YARS1, Tyrosine--tRNA ligase in Canis lupus [E2RHR7]

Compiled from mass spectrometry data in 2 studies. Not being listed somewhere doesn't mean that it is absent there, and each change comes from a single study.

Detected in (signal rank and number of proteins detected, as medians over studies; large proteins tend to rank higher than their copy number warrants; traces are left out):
• SI-6 cells (Canis lupus familiaris with Influenza A virus) — #200 of 1300 (1 study)
• MDCK cells (Canis lupus familiaris with Influenza A virus) — #210 of 1300 (1 study)
• endothelial colony-forming cells — #830 of 7200 (1 study)